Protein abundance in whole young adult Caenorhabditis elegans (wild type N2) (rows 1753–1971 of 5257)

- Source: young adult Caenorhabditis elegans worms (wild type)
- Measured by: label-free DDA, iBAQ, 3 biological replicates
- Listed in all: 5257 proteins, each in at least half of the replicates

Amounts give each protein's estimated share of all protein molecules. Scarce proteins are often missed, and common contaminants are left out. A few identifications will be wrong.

| gene | accession | protein name | amount (ppm) |
| --- | --- | --- | --- |
| col-181 | Q2XN04 | Nematode cuticle collagen N-terminal domain-containing protein | 48 |
| aqp-1 | Q19949 | Aquaporin | 48 |
| pus-1 | Q9XXN0 | tRNA pseudouridine synthase | 48 |
| Q20514 | Q20514 | Sulfhydryl oxidase | 48 |
| tsp-8 | Q19983 | Tetraspanin | 48 |
| ZK512.2 | P34640 | Probable ATP-dependent RNA helicase DDX55 homolog | 48 |
| acbp-1 | O01805 | Acyl-CoA-binding protein homolog 1 | 48 |
| ttbk-8.2 | Q18553 | non-specific serine/threonine protein kinase | 48 |
| npp-8 | Q95Y15 | Nucleoporin_N domain-containing protein | 47 |
| aakg-2 | O02168 | CBS domain-containing protein | 47 |
| T01D1.4 | P91416 | Probable inactive acireductone dioxygenase 1 | 47 |
| lpin-1 | Q9XXT5 | LNS2/PITP domain-containing protein | 47 |
| ttc-4 | Q09974 | Cns1/TTC4 wheel domain-containing protein | 47 |
| rsks-1 | Q9NAH6 | Ribosomal protein S6 kinase beta | 47 |
| CELE_ZK1058.9 | C9IY22 | Uncharacterized protein | 47 |
| CELE_R148.3 | H2KZA5 | DUF2846 domain-containing protein | 47 |
| wbp-2 | Q18966 | GRAM domain-containing protein | 47 |
| lgc-34 | O17274 | Neurotransmitter-gated ion-channel ligand-binding domain-containing protein | 47 |
| CELE_ZK899.2 | Q23660 | Acyltransferase 3 domain-containing protein | 47 |
| fem-2 | P49594 | Protein phosphatase fem-2 | 47 |
| CELE_F49D11.10 | A7DT40 | WD_REPEATS_REGION domain-containing protein | 47 |
| mak-2 | Q965G5 | MAP kinase-activated protein kinase mak-2 | 47 |
| col-159 | Q20922 | Nematode cuticle collagen N-terminal domain-containing protein | 47 |
| vha-9 | Q23680 | Probable V-type proton ATPase subunit F | 47 |
| tbc-14 | A0A168H1X0 | TBC1 domain family member 15 | 47 |
| C10B5.3 | O16319 | Uncharacterized protein | 46 |
| CELE_F07A11.5 | Q19133 | Ribokinase | 46 |
| apa-2 | Q22601 | AP-2 complex subunit alpha | 46 |
| cyn-15 | Q9U1Q3 | peptidylprolyl isomerase | 46 |
| gei-4 | H2L0F7 | BZIP domain-containing protein | 46 |
| mrpl-28 | O76606 | Large ribosomal subunit protein bL28m | 46 |
| xpo-7 | Q18476 | Exportin-7 | 46 |
| CELE_Y54G11A.2 | Q9XW03 | Coiled-coil domain-containing protein 25 | 46 |
| ppw-2 | Q9N585 | Piwi-like protein | 46 |
| F15G9.1 | Q10033 | Uncharacterized protein F15G9.1 | 46 |
| fzo-1 | Q23424 | Transmembrane GTPase fzo-1 | 46 |
| mrpl-9 | Q95X39 | Large ribosomal subunit protein bL9m | 46 |
| C24H12.4 | O17157 | RNA helicase | 46 |
| ges-1 | Q04457 | Gut esterase 1 | 46 |
| CELE_M106.3 | Q0G839 | Prostaglandin reductase 2 | 46 |
| sym-1 | G5EFP4 | Leucine-rich repeat-containing protein let-4 | 46 |
| rsu-1 | Q09497 | Ras suppressor protein 1 | 46 |
| dnj-16 | Q22028 | J domain-containing protein | 46 |
| akap-1 | Q09285 | KH domain-containing protein akap-1 | 45 |
| hda-10 | Q9U266 | Histone deacetylase domain-containing protein | 45 |
| ipp-5 | Q17848 | Probable type I inositol 1,4,5-trisphosphate 5-phosphatase | 45 |
| ubc-18 | Q21633 | Ubiquitin-conjugating enzyme E2 ubc-18 | 45 |
| msi-1 | G5EFS2 | RNA-binding protein Musashi homolog 1 | 45 |
| mrpl-2 | O45110 | Large ribosomal subunit protein uL2 C-terminal domain-containing protein | 45 |
| cdap-2 | Q6A573 | SH3 domain-containing protein | 45 |
| CELE_K04C2.2 | Q21210 | DNA polymerase V | 45 |
| wrk-1 | H2KZN9 | Ig-like domain-containing protein | 45 |
| tdo-2 | Q09474 | Tryptophan 2,3-dioxygenase | 45 |
| C37H5.13 | Q95Q68 | Acyl-coenzyme A thioesterase 8 | 45 |
| mrps-18b | Q22470 | 28S ribosomal protein S18-2, mitochondrial | 45 |
| ajm-1 | A0A1C3NSL9 | Apical junction molecule ajm-1 | 45 |
| mrpl-58 | Q95QC2 | Large ribosomal subunit protein mL62 | 45 |
| fipr-21 | Q20277 | FIP (Fungus-Induced Protein) Related | 45 |
| slc-25a18.1 | Q93540 | Mitochondrial glutamate carrier 1 | 45 |
| mop-25.2 | O18211 | MO25-like protein 2 | 45 |
| CELE_Y16B4A.2 | K8ESM2 | Carboxypeptidase | 45 |
| csnk-1 | Q8WQ99 | Casein kinase I gamma | 45 |
| lgmn-1 | G5EBF4 | legumain | 45 |
| ndrr-1 | Q9U283 | Protein NDRG3 | 45 |
| taco-1 | Q965T4 | Transcriptional regulatory protein | 44 |
| C33A12.3 | Q18357 | UPF0462 protein C4orf33 homolog | 44 |
| C49A1.10 | O45310 | MARVEL domain-containing protein | 44 |
| B0272.4 | P41942 | Uncharacterized protein B0272.4 | 44 |
| CELE_Y54G11A.7 | Q9XW01 | Tetratricopeptide repeat protein 38 | 44 |
| tufm-2 | G5EDF5 | protein-synthesizing GTPase | 44 |
| mrpl-21 | Q6A575 | Large ribosomal subunit protein bL21m | 44 |
| der-2 | Q21997 | Derlin-2 | 44 |
| emg-1 | Q9XX15 | Ribosomal RNA small subunit methyltransferase nep-1 | 44 |
| unc-25 | G5EDB7 | Glutamate decarboxylase 1 | 44 |
| 2O16 | G5EC67 | 2O16 | 44 |
| cul-3 | Q17391 | Cullin-3 | 44 |
| fat-5 | G5ED44 | Delta(9)-fatty-acid desaturase fat-5 | 44 |
| sec-24.2 | Q23368 | Yeast SEC homolog | 44 |
| CELE_Y53H1B.2 | G5EDV7 | Slit-like 3 protein | 44 |
| ncbp-1 | O01763 | Nuclear cap-binding protein subunit 1 | 44 |
| fat-1 | Q9NEQ0 | Omega-3 fatty acid desaturase fat-1 | 44 |
| tag-123 | O17388 | Transmembrane 9 superfamily member | 44 |
| otub-3 | F5GU87 | OTU domain-containing protein | 44 |
| ttll-12 | Q09512 | Tubulin--tyrosine ligase-like protein 12 | 43 |
| zig-7 | O44730 | Zwei Ig domain protein zig-7 | 43 |
| acs-1 | Q9UAV8 | Medium-chain acyl-CoA ligase ACSF2, mitochondrial | 43 |
| hipr-1 | Q02328 | Huntington interacting protein related 1 | 43 |
| CELE_Y87G2A.2 | Q9U1Q5 | Acyl-coenzyme A thioesterase 8 | 43 |
| mrpl-4 | O17005 | Large ribosomal subunit protein uL4m | 43 |
| aakg-1 | Q9BHL6 | CBS domain-containing protein | 43 |
| mans-2 | Q18788 | Mannosyl-oligosaccharide 1,2-alpha-mannosidase mans-2 | 43 |
| CELE_K07C5.2 | Q21274 | NADP-dependent oxidoreductase domain-containing protein | 43 |
| mppb-1 | Q23295 | Mitochondrial-processing peptidase subunit beta | 43 |
| tcer-1 | Q95PX8 | WW domain-containing protein | 43 |
| CELE_F17B5.8 | A5Z2U7 | Fuz_longin_1 domain-containing protein | 43 |
| CELE_R09F10.8 | Q23031 | DOMON domain-containing protein | 43 |
| clec-223 | O17562 | C-type lectin domain-containing protein | 43 |
| tyms-1 | Q9N588 | Thymidylate synthase | 43 |
| snu-13 | Q21568 | Small nuclear ribonucleoprotein associated homolog 13 | 43 |
| uba-2 | Q9NAN1 | SUMO-activating enzyme subunit uba-2 | 43 |
| CELE_F21C10.10 | Q19660 | 3-hydroxyacyl-CoA dehydrogenase NAD binding domain-containing protein | 43 |
| C27B7.2 | Q18242 | Phospholipid scramblase | 43 |
| CELE_ZK858.6 | Q7YTF9 | Transmembrane 9 superfamily member | 43 |
| pat-2 | P34446 | Integrin alpha pat-2 | 43 |
| drr-1 | O02268 | MARVEL domain-containing protein | 43 |
| CELE_F25H2.4 | Q93568 | MPN domain-containing protein | 43 |
| dnc-1 | Q23542 | Dynactin subunit 1 | 43 |
| CELE_Y111B2A.12 | E0R7L2 | WD_REPEATS_REGION domain-containing protein | 43 |
| T27F2.1 | Q22836 | Uncharacterized protein T27F2.1 | 42 |
| CELE_Y54H5A.2 | Q9BL64 | Protein HGH1 homolog | 42 |
| cpna-1 | H2KYS8 | Copine family protein 1 | 42 |
| natb-1 | Q965S3 | N-alpha-acetyltransferase 20 | 42 |
| CELE_ZC477.3 | Q5WRS7 | Coiled-coil domain-containing protein 51 | 42 |
| arf-6 | Q9U2S4 | ADP-ribosylation factor 6 | 42 |
| pptr-2 | Q17948 | Serine/threonine protein phosphatase 2A regulatory subunit | 42 |
| faah-1 | Q17449 | Fatty acid amide hydrolase 1 | 42 |
| ndua-5 | Q18359 | Probable NADH dehydrogenase [ubiquinone] 1 alpha subcomplex subunit 5 | 42 |
| dcap-1 | Q9N363 | mRNA-decapping enzyme 1 | 42 |
| emr-1 | O01971 | Emerin homolog 1 | 42 |
| ckb-4 | Q9GZF3 | Choline/ethanolamine kinase | 42 |
| CELE_ZK105.1 | Q965Z4 | T20D4.11-like domain-containing protein | 42 |
| did-2 | Q9TXI3 | Charged multivesicular body protein 1b | 42 |
| unc-44 | Q17490 | AO66 ankyrin | 42 |
| gtf-2f2 | Q8MYM8 | General transcription factor IIF subunit 2 | 42 |
| pbo-1 | Q9N2Y1 | EF-hand domain-containing protein | 42 |
| lec-12 | Q5ZR27 | Galectin | 42 |
| gna-1 | Q17427 | Glucosamine 6-phosphate N-acetyltransferase | 42 |
| ccr-4 | Q8I4B4 | poly(A)-specific ribonuclease | 42 |
| clp-7 | Q9N4B1 | Calpain catalytic domain-containing protein | 42 |
| ddo-2 | Q19564 | D-aspartate oxidase 2 | 42 |
| CELE_T20D3.6 | O01257 | HIG1 domain-containing protein | 42 |
| arr-1 | P51485 | Beta-arrestin arr-1 | 42 |
| ama-1 | P16356 | DNA-directed RNA polymerase II subunit RPB1 | 41 |
| Q95ZJ9 | Q95ZJ9 | 5-nucleotidase | 41 |
| cisd-3.2 | Q9BKQ9 | Iron-binding zinc finger CDGSH type domain-containing protein | 41 |
| swsn-6 | Q9N4N4 | Actin-related protein 4 | 41 |
| C24B9.3 | O76430 | VWFA domain-containing protein | 41 |
| dnj-30 | Q95Y44 | J domain-containing protein | 41 |
| npp-7 | P91457 | RanBP2-type domain-containing protein | 41 |
| lsm-7 | Q23543 | U6 snRNA-associated Sm-like protein LSm7 | 41 |
| nduo-4 | P24892 | NADH-ubiquinone oxidoreductase chain 4 | 41 |
| immp-2 | U4PRD7 | Peptidase S26 domain-containing protein | 41 |
| immt-2 | Q9XXN2 | MICOS complex subunit MIC60-2 | 41 |
| prp-9 | Q22469 | Matrin-type domain-containing protein | 41 |
| CELE_T05H10.1 | Q22240 | Ubiquitin carboxyl-terminal hydrolase | 41 |
| ran-4 | Q21735 | Probable nuclear transport factor 2 | 41 |
| smz-1 | Q18167 | PDZ domain-containing protein | 41 |
| pmp-2 | Q18598 | Peroxisomal Membrane Protein related | 41 |
| sart-3 | Q17430 | Spliceosome associated factor 3, U4/U6 recycling protein | 41 |
| CELE_ZC204.12 | P91544 | MATH domain-containing protein | 41 |
| mpdu-1 | Q20157 | Mannose-P-dolichol utilization defect 1 protein homolog | 41 |
| hecd-1 | V6CIS8 | E3 ubiquitin-protein ligase | 41 |
| CELE_Y18H1A.4 | Q9BL94 | Histidine phosphatase family protein | 41 |
| mboa-3 | G5EC53 | Lysophospholipid acyltransferase | 41 |
| CELE_F37C4.6 | O61196 | Pyridine nucleotide-disulfide oxidoreductase domain-containing protein 2 | 41 |
| alg-2 | Q86B39 | Protein argonaute | 41 |
| mtre-1 | Q09347 | Uncharacterized protein mtre-1 | 41 |
| let-711 | Q20937 | CCR4-NOT transcription complex subunit let-711 | 40 |
| acl-2 | Q22267 | Putative 1-acyl-sn-glycerol-3-phosphate acyltransferase acl-2 | 40 |
| dhs-11 | A0A163UT65 | (3R)-3-hydroxyacyl-CoA dehydrogenase | 40 |
| CELE_F59A2.5 | Q21019 | L antigen family member 3 | 40 |
| tag-10 | A0A131MBC3 | DPPIV_N domain-containing protein | 40 |
| cpr-5 | P43509 | Cathepsin B-like cysteine proteinase 5 | 40 |
| F35C8.5 | Q20027 | Cholesterol 25-hydroxylase-like protein | 40 |
| let-418 | G5EBZ4 | Protein let-418 | 40 |
| CELE_Y53G8AR.9 | Q9N3F7 | C3H1-type domain-containing protein | 40 |
| pdhk-2 | Q02332 | Probable [pyruvate dehydrogenase (acetyl-transferring)] kinase, mitochondrial | 39 |
| acn-1 | Q18581 | Inactive angiotensin-converting enzyme-related protein | 39 |
| prx-12 | Q19189 | Peroxisome assembly protein 12 | 39 |
| lec-11 | Q94215 | Galectin | 39 |
| fdx-2 | Q9NA32 | 2Fe-2S ferredoxin-type domain-containing protein | 39 |
| gsp-4 | P91420 | Serine/threonine-protein phosphatase PP1-delta | 39 |
| CELE_Y39A3CL.4 | G4SRU7 | TLDc domain-containing protein | 39 |
| uso-1 | Q2EEM5 | Uso1_p115_head domain-containing protein | 39 |
| ent-1 | G5EDJ3 | Equilibrative nucleoside transporter 1 | 39 |
| par-1 | Q9TW45 | Serine/threonine-protein kinase par-1 | 39 |
| fcp-1 | Q95QG8 | RNA polymerase II subunit A C-terminal domain phosphatase | 39 |
| ifo-1 | Q20330 | Intermediate Filament Organize | 39 |
| CELE_R148.5 | Q8ITY9 | PID domain-containing protein | 39 |
| C46G7.2 | O02141 | Uncharacterized protein | 39 |
| poml-3 | B1V898 | SMP-30/Gluconolactonase/LRE-like region domain-containing protein | 39 |
| ncx-1 | Q1RPT9 | Calx-beta domain-containing protein | 39 |
| trm-2a | Q9N5L0 | tRNA (uracil(54)-C(5))-methyltransferase | 39 |
| vha-7 | B2MZD0 | V-type proton ATPase 116 kDa subunit a 4 | 39 |
| apd-3 | O16637 | AP-3 complex subunit delta | 39 |
| nobh-1 | Q9N3D3 | RNA-binding protein NOB1 | 39 |
| CELE_Y62E10A.13 | A0A061ACH4 | Phosphoserine phosphatase | 39 |
| unc-64 | O16000 | Syntaxin-1A homolog | 39 |
| CELE_ZK909.3 | O18307 | Guanosine-3',5'-bis(diphosphate) 3'-pyrophosphohydrolase MESH1 | 39 |
| CELE_F20D1.3 | Q93535 | Protein Skeletor | 39 |
| inx-3 | Q19746 | Innexin-3 | 39 |
| CELE_F56F11.4 | Q9TZ65 | AAA+ ATPase domain-containing protein | 39 |
| nft-1 | O76463 | Nitrilase and fragile histidine triad fusion protein NitFhit | 39 |
| acl-14 | O01882 | Phospholipid/glycerol acyltransferase domain-containing protein | 38 |
| pmk-1 | Q17446 | Mitogen-activated protein kinase pmk-1 | 38 |
| hmg-3 | O01683 | FACT complex subunit ssrp1-B | 38 |
| coq-3 | O18235 | Ubiquinone biosynthesis O-methyltransferase, mitochondrial | 38 |
| CELE_K02B12.7 | P90904 | ADP-ribosylation factor GTPase-activating protein 1 | 38 |
| npa-1 | G5EF32 | Nematode polyprotein allergen related, post-translationnally cleaved, the diverse 14.5 kDa cleavage products bind lipids and retinol (164.6 kD) (Npa-1) | 38 |
| rps-29 | P90983 | Small ribosomal subunit protein uS14 | 38 |
| CELE_F53F1.3 | P91998 | NADP-dependent oxidoreductase domain-containing protein | 38 |
| dhod-1 | O01815 | Dihydroorotate dehydrogenase (quinone), mitochondrial | 38 |
| gst-7 | P91253 | Probable glutathione S-transferase 7 | 38 |
| C01G10.9 | Q93169 | Methylthioribose-1-phosphate isomerase | 38 |
| ivns-1 | Q21854 | BTB domain-containing protein | 38 |
| natc-2 | O16486 | N-terminal methionine N(alpha)-acetyltransferase NatC | 38 |
| acs-22 | A0A131MBB2 | Very long-chain fatty acid transport protein | 38 |
| eat-3 | Q18965 | Dynamin-like GTPase OPA1, mitochondrial | 38 |
| Y48B6A.1 | Q9U2A9 | Ribosome biogenesis protein BOP1 homolog | 38 |
| lsm-1 | Q20229 | U6 snRNA-associated Sm-like protein LSm1 | 38 |
| fld-1 | G5EF48 | TLC domain-containing protein fld-1 | 38 |
| sahd-1 | Q09374 | Deoxynucleoside triphosphate triphosphohydrolase sahd-1 | 38 |
| exos-4.2 | Q9N4P9 | Exoribonuclease phosphorolytic domain-containing protein | 38 |
| CELE_T05F1.2 | Q9XUR4 | F-box associated domain-containing protein | 38 |
| rfc-2 | O44175 | Replication factor C subunit 2 | 38 |
| asfl-1 | Q17603 | Probable histone chaperone asf-1-like protein | 38 |
| ufm-1 | P34661 | Ubiquitin-fold modifier 1 | 37 |
| apm-1 | O01755 | MHD domain-containing protein | 37 |
| rbm-22 | Q22412 | Pre-mRNA-splicing factor RBM22 | 37 |